## rnt, Ribonuclease T, Escherichia coli

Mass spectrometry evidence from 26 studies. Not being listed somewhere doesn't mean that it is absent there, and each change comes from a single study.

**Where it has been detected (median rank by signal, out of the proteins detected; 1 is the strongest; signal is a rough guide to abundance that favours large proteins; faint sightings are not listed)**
- cultured cells; no. 1100 of 2100 (20 studies, middle half 1000 to 1400)
- cultured cells (Escherichia coli with Escherichia virus T7); no. 1500 of 2700 (1 study)
- cultured cells (Escherichia coli with Escherichia phage hildybeyeler); no. 1400 of 2400 (1 study)

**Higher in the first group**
- periplasmic hGH production (PhoA signal peptide) vs empty vector, in Escherichia coli W3110 Δrha cells carrying a rhamnose-inducible expression vector, grown in LB: quantified only in PhoA-hGH (n=3)
- early stationary phase vs exponential phase, in Escherichia coli K-12 DH5α cells grown in M9LB medium: 1.9× (n=3)

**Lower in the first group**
- L31 deletion vs wild type, in Escherichia coli K-12 MG1655 cells: 2× (n=3)

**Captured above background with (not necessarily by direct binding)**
- DXPS-ABP 1 adduct pull-down vs biotin control, in pull-downs from Escherichia coli MG1655 lysate with immobilized DXPS-ABP 1 adducts: 2.6× (n=3, technical repeats)